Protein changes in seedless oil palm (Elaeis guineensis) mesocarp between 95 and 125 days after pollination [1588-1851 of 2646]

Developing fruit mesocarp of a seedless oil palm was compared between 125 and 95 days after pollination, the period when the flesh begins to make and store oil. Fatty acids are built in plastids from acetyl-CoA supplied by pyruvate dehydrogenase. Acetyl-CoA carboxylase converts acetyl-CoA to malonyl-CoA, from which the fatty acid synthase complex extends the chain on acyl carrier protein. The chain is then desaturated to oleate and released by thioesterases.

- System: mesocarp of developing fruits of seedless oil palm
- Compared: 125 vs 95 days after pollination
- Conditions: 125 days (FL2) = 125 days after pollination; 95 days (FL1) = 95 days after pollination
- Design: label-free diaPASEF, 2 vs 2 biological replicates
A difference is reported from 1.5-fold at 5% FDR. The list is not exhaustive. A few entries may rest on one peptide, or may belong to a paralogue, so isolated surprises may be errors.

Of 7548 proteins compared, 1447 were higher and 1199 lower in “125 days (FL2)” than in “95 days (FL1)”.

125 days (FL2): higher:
gene_or_accession	name	factor	consistent_replicates	q
ncbi_105043208	XP_010918969.2 D-ribulose kinase isoform X1	1.9-fold	2/2	0.02
ncbi_105047395	XP_010924615.1 ubiquitin-conjugating enzyme E2 36 isoform X1	1.9-fold	2/2	0.01
ncbi_105039252	XP_010913636.1 26S proteasome regulatory subunit 4 homolog A isoform X1	1.9-fold	2/2	0.01
ncbi_105047265	XP_010924422.1 protein DEHYDRATION-INDUCED 19	1.9-fold	2/2	0.007
ncbi_105055187	XP_010935238.1 WD repeat-containing protein DWA2	1.9-fold	2/2	0.03
ncbi_105058582	XP_010939848.1 alanine aminotransferase 2 isoform X1	1.9-fold	2/2	0.004
ncbi_105045176	XP_010921650.1 LOW QUALITY PROTEIN: glyoxysomal fatty acid beta-oxidation multifunctional protein MFP-a-like	1.9-fold	2/2	0.006
ncbi_105045589	XP_010922242.1 uncharacterized protein LOC105045589	1.9-fold	2/2	0.006
ncbi_105035247	XP_010909031.1 2-oxoisovalerate dehydrogenase subunit beta 1, mitochondrial isoform X1	1.9-fold	2/2	0.04
ncbi_105061573	XP_010943971.1 protein FLX-like 1 isoform X1	1.9-fold	2/2	0.009
ncbi_105038785	XP_010912988.1 plant intracellular Ras-group-related LRR protein 3	1.9-fold	2/2	0.009
ncbi_105056224	XP_010936646.1 peroxidase 72	1.9-fold	2/2	0.001
ncbi_105040545	XP_010915413.1 phosphoribosylaminoimidazole carboxylase, chloroplastic isoform X1	1.9-fold	2/2	0.007
ncbi_105058364	XP_010939567.1 protein HEAT INTOLERANT 4 isoform X1	1.9-fold	2/2	0.02
ncbi_105033484	XP_010906615.1 BAG family molecular chaperone regulator 7	1.9-fold	2/2	0.004
ncbi_105037400	XP_010911373.1 calcium load-activated calcium channel	1.9-fold	2/2	0.03
ncbi_105050558	XP_010928937.1 ataxin-3 homolog	1.9-fold	2/2	0.02
ncbi_105059590	XP_010941239.1 uncharacterized protein LOC105059590	1.9-fold	2/2	0.004
ncbi_105050085	XP_010928248.1 probable adenylate kinase 5, chloroplastic isoform X1	1.9-fold	2/2	0.02
ncbi_105059266	XP_010940803.1 acyl-CoA-binding protein	1.9-fold	2/2	0.001
ncbi_105049739	XP_010927783.1 LOW QUALITY PROTEIN: ubiquitin thioesterase otubain-like	1.9-fold	2/2	0.01
ncbi_105034005	XP_010907327.1 ARF guanine-nucleotide exchange factor GNOM	1.9-fold	2/2	0.02
ncbi_105048482	XP_010926094.2 heat stress transcription factor A-1 isoform X1	1.9-fold	2/2	0.01
ncbi_105046020	XP_019710188.1 mitogen-activated protein kinase 3	1.9-fold	2/2	0.03
ncbi_105032956	XP_010905864.1 protease Do-like 7	1.9-fold	2/2	0.007
ncbi_105040898	XP_010915947.1 uncharacterized protein LOC105040898	1.9-fold	2/2	0.006
ncbi_105032878	XP_010905762.1 agmatine deiminase	1.9-fold	2/2	0.003
ncbi_105046574	XP_010923497.1 GDP-mannose 3,5-epimerase 2	1.9-fold	2/2	0.001
ncbi_105055849	XP_010936157.1 peptidyl-prolyl cis-trans isomerase FKBP62 isoform X1	1.9-fold	2/2	0.04
ncbi_105061496	XP_010943857.1 50S ribosomal protein L3-2, mitochondrial	1.9-fold	2/2	0.01
ncbi_105043382	XP_010919207.1 uncharacterized protein LOC105043382 isoform X1	1.9-fold	2/2	0.02
ncbi_105046587	XP_029120827.1 early light-induced protein 1, chloroplastic isoform X1	1.9-fold	2/2	0.004
ncbi_105054019	XP_010933690.2 flavin-containing monooxygenase FMO GS-OX-like 5	1.9-fold	2/2	0.03
ncbi_105056465	XP_010936975.1 PHD finger protein ALFIN-LIKE 3 isoform X1	1.9-fold	2/2	0.03
ncbi_105043647	XP_010919576.1 uncharacterized protein LOC105043647 isoform X1	1.9-fold	2/2	0.02
ncbi_105054770	XP_010934663.1 transketolase, chloroplastic	1.9-fold	2/2	0.001
ncbi_105060222	XP_010942133.1 26S proteasome regulatory subunit 6A homolog	1.9-fold	2/2	0.001
ncbi_105039719	XP_029118742.1 RCC1 domain-containing protein RUG3, mitochondrial isoform X1	1.9-fold	2/2	0.004
ncbi_105035569	XP_010909468.1 transportin-1 isoform X1	1.9-fold	2/2	0.006
ncbi_105042133	XP_010917535.1 6-phosphogluconate dehydrogenase, decarboxylating 3, chloroplastic	1.9-fold	2/2	0.002
ncbi_105047457	XP_010924680.1 trifunctional UDP-glucose 4,6-dehydratase/UDP-4-keto-6-deoxy-D-glucose 3,5-epimerase/UDP-4-keto-L-rhamnose-reductase RHM3	1.9-fold	2/2	0.004
ncbi_105034722	XP_010908280.1 brefeldin A-inhibited guanine nucleotide-exchange protein 2	1.9-fold	2/2	0.003
ncbi_105032740	XP_010905577.1 vacuolar protein sorting-associated protein 28 homolog 1	1.9-fold	2/2	0.02
ncbi_105052531	XP_010931667.1 exocyst complex component SEC15B	1.9-fold	2/2	0.03
ncbi_105044424	XP_010920611.1 probable clathrin assembly protein At4g32285	1.9-fold	2/2	0.01
ncbi_105036067	XP_010910113.1 heat shock 70 kDa protein 8	1.9-fold	2/2	0.009
ncbi_105049882	XP_010927963.1 glutamate--glyoxylate aminotransferase 2	1.9-fold	2/2	0.03
ncbi_105047315	XP_029121037.1 serine/threonine protein phosphatase 2A 55 kDa regulatory subunit B beta isoform isoform X1	1.8-fold	2/2	0.03
ncbi_105056061	XP_010936425.1 ACT domain-containing protein ACR4 isoform X1	1.8-fold	2/2	0.01
ncbi_105059863	XP_010941637.1 uncharacterized protein PHLOEM PROTEIN 2-LIKE A4	1.8-fold	2/2	0.002
ncbi_105052739	XP_010931974.1 long chain acyl-CoA synthetase 6, peroxisomal isoform X1	1.8-fold	2/2	0.03
ncbi_105048835	XP_010926600.2 4-coumarate--CoA ligase-like 5 isoform X1	1.8-fold	2/2	0.01
ncbi_105033610	XP_010906784.1 vacuolar protein sorting-associated protein 2 homolog 3	1.8-fold	2/2	0.007
ncbi_105034423	XP_010907880.1 alternative NAD(P)H-ubiquinone oxidoreductase C1, chloroplastic/mitochondrial isoform X1	1.8-fold	2/2	0.04
ncbi_105053059	XP_010932377.1 3-oxoacyl-[acyl-carrier-protein] synthase I, chloroplastic	1.8-fold	2/2	0.002
ncbi_105047233	XP_010924355.1 probable 3-hydroxyisobutyrate dehydrogenase-like 3, mitochondrial	1.8-fold	2/2	0.02
ncbi_105032363	XP_010905110.1 vacuolar protein sorting-associated protein 28 homolog 1	1.8-fold	2/2	0.006
ncbi_105043331	XP_010919140.1 CBL-interacting protein kinase 9 isoform X1	1.8-fold	2/2	0.02
ncbi_105053506	XP_010932997.1 bifunctional epoxide hydrolase 2	1.8-fold	2/2	0.007
ncbi_105053270	XP_010932679.1 T-complex protein 1 subunit theta	1.8-fold	2/2	0.003
ncbi_105048687	XP_010926397.1 chlorophyll a-b binding protein of LHCII type 1	1.8-fold	2/2	0.003
ncbi_105042580	XP_010918167.1 cleavage and polyadenylation specificity factor subunit 1 isoform X1	1.8-fold	2/2	0.01
ncbi_105039060	XP_010913344.1 uncharacterized protein LOC105039060	1.8-fold	2/2	0.009
ncbi_105036806	XP_010910845.1 transmembrane 9 superfamily member 1	1.8-fold	2/2	0.04
ncbi_105032168	XP_010904837.1 serine/arginine-rich SC35-like splicing factor SCL28	1.8-fold	2/2	0.04
ncbi_105054097	XP_010933813.1 serine/arginine-rich splicing factor RS31	1.8-fold	2/2	0.04
ncbi_105042027	XP_010917434.1 3-oxoacyl-[acyl-carrier-protein] synthase I, chloroplastic	1.8-fold	2/2	0.003
ncbi_105032464	XP_010905219.1 protein AUXIN RESPONSE 4 isoform X1	1.8-fold	2/2	0.03
ncbi_105040541	XP_010915407.1 lachrymatory-factor synthase	1.8-fold	2/2	0.003
ncbi_105038753	XP_010912936.1 protein SIEVE ELEMENT OCCLUSION B	1.8-fold	2/2	0.03
ncbi_105052709	XP_010931931.1 ABC transporter F family member 4	1.8-fold	2/2	0.007
ncbi_105050881	XP_010929395.1 SH3 domain-containing protein 3 isoform X1	1.8-fold	2/2	0.02
ncbi_105052908	XP_010932193.1 chaperone protein dnaJ 10 isoform X1	1.8-fold	2/2	0.009
ncbi_105043668	XP_010919611.1 coatomer subunit alpha-1	1.8-fold	2/2	0.006
ncbi_105049382	XP_010927308.1 splicing factor U2af small subunit B	1.8-fold	2/2	0.01
ncbi_105042379	XP_019704510.1 binding partner of ACD11 1 isoform X1	1.8-fold	2/2	0.04
ncbi_105056047	XP_010936410.1 pentatricopeptide repeat-containing protein ATP4 homolog, chloroplastic	1.8-fold	2/2	0.02
ncbi_105059696	XP_010941410.1 SEC1 family transport protein SLY1	1.8-fold	2/2	0.04
ncbi_105054629	XP_010934495.1 uncharacterized protein LOC105054629	1.8-fold	2/2	0.002
ncbi_105034409	XP_019702554.1 LOW QUALITY PROTEIN: ubiquitin-activating enzyme E1 1-like	1.8-fold	2/2	0.004
ncbi_105053483	XP_010932980.1 caffeoylshikimate esterase	1.8-fold	2/2	0.04
ncbi_105040248	XP_029118939.1 aromatic aminotransferase ISS1 isoform X1	1.8-fold	2/2	0.01
ncbi_105044524	XP_010920788.1 lys-63-specific deubiquitinase BRCC36 isoform X1	1.8-fold	2/2	0.007
ncbi_105049539	XP_010927512.1 probable cadmium/zinc-transporting ATPase HMA1, chloroplastic isoform X1	1.8-fold	2/2	0.05
ncbi_105055569	XP_010935717.1 cell division cycle protein 48 homolog	1.8-fold	2/2	0.02
ncbi_105048605	XP_010926255.1 26S proteasome regulatory subunit 7A	1.8-fold	2/2	0.001
ncbi_105047742	XP_010925102.1 psbP domain-containing protein 5, chloroplastic	1.8-fold	2/2	0.002
ncbi_105044052	XP_019705614.1 alpha-mannosidase isoform X1	1.8-fold	2/2	0.01
ncbi_105059037	XP_010940474.1 uncharacterized protein LOC105059037 isoform X1	1.8-fold	2/2	0.009
ncbi_105060528	XP_010942587.1 UPF0481 protein At3g47200-like	1.8-fold	2/2	0.01
ncbi_105035427	XP_010909277.1 4-hydroxy-3-methylbut-2-enyl diphosphate reductase, chloroplastic isoform X1	1.8-fold	2/2	0.001
ncbi_105059736	XP_010941452.1 glutamate--tRNA ligase, cytoplasmic	1.8-fold	2/2	0.004
ncbi_105032641	XP_010905438.1 nitrate regulatory gene2 protein	1.8-fold	2/2	0.04
ncbi_105043430	XP_010919273.1 bifunctional UDP-glucose 4-epimerase and UDP-xylose 4-epimerase 1	1.8-fold	2/2	0.007
ncbi_105038360	XP_010912452.1 syntaxin-61	1.8-fold	2/2	0.02
ncbi_105053858	XP_010933474.1 protein TORNADO 2	1.8-fold	2/2	0.01
ncbi_105055596	XP_010935763.1 bet1-like SNARE 1-1	1.8-fold	2/2	0.02
ncbi_105059380	XP_010940960.1 protein GPR107	1.8-fold	2/2	0.02
ncbi_105054418	XP_010934213.1 tRNA (adenine(58)-N(1))-methyltransferase non-catalytic subunit trm6	1.8-fold	2/2	0.03
ncbi_105033306	XP_010906346.1 probable pinoresinol-lariciresinol reductase 3 isoform X1	1.8-fold	2/2	0.03
ncbi_105060457	XP_010942477.1 exocyst complex component SEC8 isoform X1	1.8-fold	2/2	0.009
ncbi_105050509	XP_010928864.1 outer envelope protein 80, chloroplastic	1.8-fold	2/2	0.01
ncbi_105056409	XP_010936902.1 outer envelope pore protein 24A, chloroplastic	1.8-fold	2/2	0.002
ncbi_105043822	XP_010919841.1 dynamin-related protein 1E	1.8-fold	2/2	0.05
ncbi_105050304	XP_010928567.1 uncharacterized protein LOC105050304	1.8-fold	2/2	0.01
ncbi_105038121	XP_010912118.1 uncharacterized protein LOC105038121	1.8-fold	2/2	0.02
ncbi_109505424	XP_019703466.1 PP2A regulatory subunit TAP46-like	1.8-fold	2/2	0.02
ncbi_105060863	XP_010943016.1 tuliposide A-converting enzyme 2, chloroplastic	1.8-fold	2/2	0.001
ncbi_105047367	XP_010924581.1 golgin candidate 5 isoform X1	1.8-fold	2/2	0.005
ncbi_105049505	XP_010927462.1 rab escort protein 1	1.8-fold	2/2	0.02
ncbi_105049131	XP_010926995.1 protein transport protein SEC31 homolog B isoform X1	1.8-fold	2/2	0.006
ncbi_105039662	XP_029118717.1 plasma membrane ATPase isoform X1	1.8-fold	2/2	0.007
ncbi_105034564	XP_010908075.2 syntaxin-22	1.8-fold	2/2	0.02
ncbi_105059339	XP_019701972.1 nucleosome assembly protein 1	1.8-fold	2/2	0.003
ncbi_105054820	XP_010934716.1 K(+) efflux antiporter 2, chloroplastic	1.8-fold	2/2	0.009
ncbi_105042268	XP_010917702.2 LOW QUALITY PROTEIN: uncharacterized protein LOC105042268	1.8-fold	2/2	0.02
ncbi_105054950	XP_010934913.1 tricetin 3',4',5'-O-trimethyltransferase	1.8-fold	2/2	0.03
ncbi_105039763	XP_010914322.1 26S proteasome non-ATPase regulatory subunit 8 homolog A	1.8-fold	2/2	0.02
ncbi_105058025	XP_010939091.1 aspartic proteinase-like protein 2 isoform X1	1.8-fold	2/2	0.04
ncbi_105038768	XP_010912958.3 chloroplast sensor kinase, chloroplastic isoform X1	1.8-fold	2/2	0.03
ncbi_105059019	XP_010940451.1 K(+) efflux antiporter 2, chloroplastic	1.8-fold	2/2	0.02
ncbi_105048137	XP_029121318.1 mitogen-activated protein kinase 1 isoform X1	1.8-fold	2/2	0.01
ncbi_105044122	XP_029120077.1 transcription initiation factor IIB isoform X1	1.8-fold	2/2	0.02
ncbi_105033784	XP_010907005.1 V-type proton ATPase subunit G 1	1.8-fold	2/2	0.001
ncbi_105032483	XP_010905239.2 LOW QUALITY PROTEIN: 4-coumarate--CoA ligase-like 4	1.8-fold	2/2	0.002
ncbi_105048055	XP_010925544.1 40S ribosomal protein S24-1	1.8-fold	2/2	0.01
ncbi_105052710	XP_010931932.1 glutathione synthetase, chloroplastic	1.8-fold	2/2	0.05
ncbi_105054983	XP_010934963.1 conserved oligomeric Golgi complex subunit 7	1.8-fold	2/2	0.02
ncbi_105057153	XP_010937940.1 sodium/potassium/calcium exchanger 1	1.8-fold	2/2	0.04
ncbi_105034095	XP_010907420.1 hydroxymethylglutaryl-CoA synthase	1.8-fold	2/2	0.02
ncbi_105042940	XP_010918615.1 serine carboxypeptidase-like	1.8-fold	2/2	0.03
ncbi_105058185	XP_029124410.1 branched-chain amino acid aminotransferase 2, chloroplastic	1.8-fold	2/2	0.02

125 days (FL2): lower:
gene_or_accession	description	factor	consistent_replicates	q
ncbi_105052418	XP_010931519.1 54S ribosomal protein L24, mitochondrial	1.9-fold	2/2	0.01
ncbi_105053948	XP_010933596.1 serine/threonine-protein kinase D6PKL1	1.9-fold	2/2	0.02
ncbi_105054185	XP_010933935.1 histone H1	1.9-fold	2/2	0.02
ncbi_105050245	XP_010928495.1 uncharacterized protein LOC105050245	1.9-fold	2/2	0.02
ncbi_105049083	XP_010926931.1 uncharacterized protein LOC105049083 isoform X1	1.9-fold	2/2	0.02
ncbi_105058637	XP_019710603.1 protein ELF4-LIKE 3	1.9-fold	2/2	0.02
ncbi_105056395	XP_010936877.1 protein OBERON 3	1.9-fold	2/2	0.02
ncbi_105052841	XP_010932095.1 AT-hook motif nuclear-localized protein 10	1.9-fold	2/2	0.004
ncbi_105061465	XP_010943821.1 uncharacterized protein LOC105061465	1.9-fold	2/2	0.005
ncbi_105060791	XP_019701432.1 LOW QUALITY PROTEIN: uncharacterized protein LOC105060791	1.9-fold	2/2	0.02
ncbi_105049071	XP_010926911.1 SART-1 family protein DOT2	1.9-fold	2/2	0.01
ncbi_105044673	XP_010920953.1 50S ribosomal protein L10, chloroplastic	1.9-fold	2/2	0.005
ncbi_12079425	YP_006073142.1 50S ribosomal protein L16	1.9-fold	2/2	0.01
ncbi_105050403	XP_010928704.1 60S ribosomal protein L7-2	1.9-fold	2/2	0.002
ncbi_105045750	XP_010922435.1 60S ribosomal protein L35	1.9-fold	2/2	0.003
ncbi_105043726	XP_010919693.1 nudix hydrolase 8	1.9-fold	2/2	0.005
ncbi_105041245	XP_010916426.1 plastidic glucose transporter 4 isoform X1	1.9-fold	2/2	0.008
ncbi_105054147	XP_010933891.1 arogenate dehydratase 3, chloroplastic	1.9-fold	2/2	0.01
ncbi_105055465	XP_010935583.1 coiled-coil domain-containing protein 12	1.9-fold	2/2	0.007
ncbi_114914022	XP_029119633.1 GDSL esterase/lipase At1g28580-like	1.9-fold	2/2	0.01
ncbi_105055445	XP_010935932.1 protein MLN51 homolog isoform X1	1.9-fold	2/2	0.02
ncbi_105033010	XP_010905932.1 membrane-anchored ubiquitin-fold protein 3 isoform X1	1.9-fold	2/2	0.03
ncbi_105038007	XP_010911971.1 uncharacterized protein LOC105038007	1.9-fold	2/2	0.03
ncbi_105033395	XP_010906466.1 perakine reductase	1.9-fold	2/2	0.002
ncbi_105043122	XP_010918840.1 photosystem I reaction center subunit IV B, chloroplastic	1.9-fold	2/2	0.004
ncbi_105034486	XP_010907975.1 mediator of RNA polymerase II transcription subunit 32	1.9-fold	2/2	0.008
ncbi_105054213	XP_010933982.1 probable polygalacturonase isoform X1	1.9-fold	2/2	0.01
ncbi_105037336	XP_010911317.1 uncharacterized protein LOC105037336	1.9-fold	2/2	0.0009
ncbi_105047622	XP_010924923.1 NADP-specific glutamate dehydrogenase isoform X1	1.9-fold	2/2	0.008
ncbi_105040159	XP_010914864.1 embryo-specific protein ATS3B	1.9-fold	2/2	0.002
ncbi_105058191	XP_010939343.1 GTP-binding protein At3g49725, chloroplastic	1.9-fold	2/2	0.02
ncbi_105054741	XP_010934626.1 heat shock protein 83	1.9-fold	2/2	0.001
ncbi_105057765	XP_010938757.1 probable glutathione peroxidase 5	1.9-fold	2/2	0.002
ncbi_105048401	XP_010925997.1 probable calcium-binding protein CML18	1.9-fold	2/2	0.009
ncbi_105035611	XP_010909517.1 NAD(P)H dehydrogenase (quinone) FQR1 isoform X1	1.9-fold	2/2	0.003
ncbi_105059098	XP_010940606.1 phenolic glucoside malonyltransferase 1	1.9-fold	2/2	0.002
ncbi_105056322	XP_010936783.1 paired amphipathic helix protein Sin3-like 4	1.9-fold	2/2	0.03
ncbi_105045506	XP_010922112.2 calmodulin-7	1.9-fold	2/2	0.0009
ncbi_105038097	XP_019703616.1 uncharacterized protein LOC105038097 isoform X1	1.9-fold	2/2	0.02
ncbi_105059942	XP_010941771.1 dolichyl-diphosphooligosaccharide--protein glycosyltransferase subunit DAD1 isoform X1	1.9-fold	2/2	0.02
ncbi_105056540	XP_010937062.1 aldose 1-epimerase	1.9-fold	2/2	0.003
ncbi_105041061	XP_010916154.1 uncharacterized protein LOC105041061	1.9-fold	2/2	0.04
ncbi_109505733	XP_029119723.1 superoxide dismutase	1.9-fold	2/2	0.004
ncbi_105047501	XP_010924741.1 uncharacterized protein LOC105047501	1.9-fold	2/2	0.03
ncbi_105053938	XP_010933585.1 50S ribosomal protein L19-2, chloroplastic	1.9-fold	2/2	0.005
ncbi_105042448	XP_010917973.1 glucan endo-1,3-beta-glucosidase 11	1.9-fold	2/2	0.003
ncbi_105054822	XP_010934725.1 V-type proton ATPase subunit F	1.9-fold	2/2	0.004
ncbi_105061264	XP_010943568.1 outer envelope pore protein 16-3, chloroplastic/mitochondrial	1.9-fold	2/2	0.04
ncbi_105047307	XP_010924482.1 RGG repeats nuclear RNA binding protein A	1.8-fold	2/2	0.002
ncbi_105056638	XP_010937204.1 peptidyl-prolyl cis-trans isomerase NIMA-interacting 4	1.8-fold	2/2	0.03
ncbi_105045668	XP_010922334.1 mitochondrial import inner membrane translocase subunit Tim9	1.8-fold	2/2	0.001
ncbi_105041716	XP_010917021.1 40S ribosomal protein S9-2	1.8-fold	2/2	0.04
ncbi_105055280	XP_019709652.1 protein canopy-1	1.8-fold	2/2	0.03
ncbi_105058755	XP_010940089.1 phosphopantetheine adenylyltransferase	1.8-fold	2/2	0.01
ncbi_105060073	XP_010941967.1 pathogenesis-related protein PRB1-3	1.8-fold	2/2	0.006
ncbi_105056818	XP_010937446.1 50S ribosomal protein L29, chloroplastic	1.8-fold	2/2	0.01
ncbi_105051784	XP_010930686.2 ultraviolet-B receptor UVR8 isoform X1	1.8-fold	2/2	0.004
ncbi_105059307	AEZ00900.1 putative RNA recognition motif-containing protein, partial	1.8-fold	2/2	0.002
ncbi_105060813	XP_010942947.1 subtilisin-like protease SBT1.2	1.8-fold	2/2	0.006
ncbi_105052850	XP_010932113.1 ribose-phosphate pyrophosphokinase 4	1.8-fold	2/2	0.006
ncbi_105061154	XP_019701572.1 B3 domain-containing protein Os11g0197600	1.8-fold	2/2	0.03
ncbi_105049349	XP_010927274.1 exocyst complex component EXO70A1-like	1.8-fold	2/2	0.01
ncbi_105032074	XP_010904719.1 alpha-L-arabinofuranosidase 1	1.8-fold	2/2	0.02
ncbi_105037142	XP_010911141.1 abscisic acid receptor PYR1-like	1.8-fold	2/2	0.01
ncbi_105039055	XP_010913335.1 synaptotagmin-5	1.8-fold	2/2	0.04
ncbi_105054671	XP_010934545.1 AT-hook motif nuclear-localized protein 1	1.8-fold	2/2	0.01
ncbi_105055182	XP_010935233.1 cytokinin riboside 5'-monophosphate phosphoribohydrolase LOG3 isoform X1	1.8-fold	2/2	0.02
ncbi_105057640	XP_010938608.1 serine--glyoxylate aminotransferase	1.8-fold	2/2	0.02
ncbi_105052177	XP_010931213.1 transcription initiation factor TFIID subunit 12b isoform X1	1.8-fold	2/2	0.03
ncbi_105041323	XP_010916551.1 partner of Y14 and mago	1.8-fold	2/2	0.009
ncbi_105056338	XP_010936805.1 cell division cycle protein 123 homolog	1.8-fold	2/2	0.01
ncbi_105036739	XP_010910777.1 60S ribosomal protein L37-3	1.8-fold	2/2	0.03
ncbi_105032758	XP_010905612.1 uncharacterized protein LOC105032758	1.8-fold	2/2	0.007
ncbi_105055738	XP_010935998.1 peroxisomal membrane protein PMP22	1.8-fold	2/2	0.01
ncbi_105052449	XP_010931557.1 zinc finger protein 830 isoform X1	1.8-fold	2/2	0.03
ncbi_105048973	XP_010926792.1 glutamic acid-rich protein isoform X1	1.8-fold	2/2	0.03
ncbi_105061474	XP_010943829.1 vesicle-associated membrane protein 727	1.8-fold	2/2	0.03
ncbi_105060711	XP_029116445.1 zinc finger protein-like 1 homolog	1.8-fold	2/2	0.04
ncbi_105056625	XP_010937186.1 uncharacterized protein LOC105056625	1.8-fold	2/2	0.007
ncbi_105045320	XP_010921860.1 nascent polypeptide-associated complex subunit alpha-like protein 1	1.8-fold	2/2	0.002
ncbi_105047666	XP_010925002.1 phospholipase A1-II 5	1.8-fold	2/2	0.02
ncbi_105060306	XP_010942271.1 fasciclin-like arabinogalactan protein 2	1.8-fold	2/2	0.003
ncbi_105055013	XP_010935005.1 photosystem I reaction center subunit II, chloroplastic	1.8-fold	2/2	0.002
ncbi_105058362	XP_010939563.1 exocyst complex component SEC6 isoform X1	1.8-fold	2/2	0.01
ncbi_105061305	XP_010943617.1 uncharacterized protein LOC105061305	1.8-fold	2/2	0.008
ncbi_105052517	XP_010931650.1 translationally-controlled tumor protein homolog	1.8-fold	2/2	0.003
ncbi_105042289	XP_010917729.1 protein NINJA homolog 1	1.8-fold	2/2	0.04
ncbi_105061550	XP_010943940.3 BURP domain-containing protein 6	1.8-fold	2/2	0.002
ncbi_105038776	XP_010912972.1 uncharacterized protein LOC105038776	1.8-fold	2/2	0.02
ncbi_105038012	XP_010911978.1 sm-like protein LSM3B isoform X1	1.8-fold	2/2	0.03
ncbi_105033862	XP_010907121.1 uncharacterized protein LOC105033862	1.8-fold	2/2	0.02
ncbi_105039451	XP_010913902.1 zinc finger CCCH domain-containing protein 31	1.8-fold	2/2	0.002
ncbi_105051667	XP_010930501.1 non-lysosomal glucosylceramidase isoform X1	1.8-fold	2/2	0.01
ncbi_105046256	XP_010923094.1 EKC/KEOPS complex subunit TPRKB	1.8-fold	2/2	0.02
ncbi_105044920	XP_010921356.1 uncharacterized protein LOC105044920 isoform X1	1.8-fold	2/2	0.03
ncbi_105055847	XP_010936155.1 serine carboxypeptidase-like 18	1.8-fold	2/2	0.002
ncbi_105040172	XP_010914880.1 uncharacterized protein At2g34160	1.8-fold	2/2	0.002
ncbi_105032887	XP_010905780.1 ruBisCO large subunit-binding protein subunit beta, chloroplastic isoform X1	1.8-fold	2/2	0.04
ncbi_105032786	XP_010905649.1 epimerase family protein SDR39U1 homolog, chloroplastic isoform X1	1.8-fold	2/2	0.02
ncbi_105058338	XP_010939529.1 40S ribosomal protein S9-2	1.8-fold	2/2	0.002
ncbi_105053768	XP_010933350.2 LOW QUALITY PROTEIN: CO(2)-response secreted protease	1.8-fold	2/2	0.03
ncbi_105048111	XP_010925616.1 peroxidase P7	1.8-fold	2/2	0.005
ncbi_105034656	XP_010908197.1 uncharacterized protein At5g48480	1.8-fold	2/2	0.004
ncbi_105056794	XP_010937408.1 protein EXORDIUM	1.8-fold	2/2	0.007
ncbi_105053452	XP_010932906.1 uncharacterized protein LOC105053452	1.8-fold	2/2	0.006
ncbi_105034872	XP_010908492.1 uncharacterized protein LOC105034872 isoform X1	1.8-fold	2/2	0.02
ncbi_105051428	XP_010930178.2 LOW QUALITY PROTEIN: phosphoglycolate phosphatase 1B, chloroplastic	1.8-fold	2/2	0.04
ncbi_105047967	XP_010925428.1 ectonucleotide pyrophosphatase/phosphodiesterase family member 3	1.8-fold	2/2	0.01
ncbi_105032408	XP_010905155.1 FK506-binding protein 2	1.8-fold	2/2	0.001
ncbi_105038385	XP_010912480.1 V-type proton ATPase 16 kDa proteolipid subunit	1.8-fold	2/2	0.02
ncbi_109506282	XP_019708411.1 mRNA-decapping enzyme-like protein	1.8-fold	2/2	0.02
ncbi_105052395	XP_010931492.1 protein RETICULATA-RELATED 3, chloroplastic	1.8-fold	2/2	0.05
ncbi_105059658	XP_010941340.2 uncharacterized protein LOC105059658	1.8-fold	2/2	0.006
ncbi_105032994	XP_010905907.1 chlorophyll a-b binding protein CP24 10A, chloroplastic-like	1.8-fold	2/2	0.004
ncbi_105056876	XP_019710108.1 probable beta-D-xylosidase 7	1.8-fold	2/2	0.001
ncbi_105058573	XP_010939838.1 uncharacterized protein At5g39570	1.8-fold	2/2	0.02
ncbi_105055761	XP_010936035.1 probable inactive histone-lysine N-methyltransferase SUVR2	1.8-fold	2/2	0.04
ncbi_105059774	XP_010941506.1 stress-response A/B barrel domain-containing protein HS1	1.8-fold	2/2	0.001
ncbi_105035340	XP_010909191.1 uncharacterized protein LOC105035340 isoform X1	1.8-fold	2/2	0.002
ncbi_105040370	XP_010915160.1 putative receptor-like protein kinase At3g47110	1.8-fold	2/2	0.002
ncbi_105059033	XP_010940468.1 AT-hook motif nuclear-localized protein 9	1.8-fold	2/2	0.01
ncbi_105052600	XP_010931760.1 mediator of RNA polymerase II transcription subunit 21 isoform X1	1.8-fold	2/2	0.03
ncbi_105038542	XP_010912686.1 far upstream element-binding protein 1	1.8-fold	2/2	0.003
ncbi_105060754	XP_010942889.1 C2 and GRAM domain-containing protein At1g03370	1.8-fold	2/2	0.02
ncbi_105034654		1.8-fold	2/2	0.009
ncbi_105059611	XP_010941282.1 triosephosphate isomerase, chloroplastic	1.8-fold	2/2	0.003
ncbi_105048822	XP_010926581.1 protein BOBBER 1	1.8-fold	2/2	0.001
ncbi_105035870	XP_019703028.1 subtilisin-like protease SBT1.7	1.8-fold	2/2	0.003
ncbi_105033308	XP_019707464.1 peroxidase 5	1.8-fold	2/2	0.004
ncbi_105036776	XP_010910811.1 tubulin-folding cofactor E, partial	1.8-fold	2/2	0.01
ncbi_105042254	XP_010917690.1 glutathione S-transferase U17	1.8-fold	2/2	0.004
ncbi_109505712	XP_019705207.1 uncharacterized protein LOC109505712	1.8-fold	2/2	0.02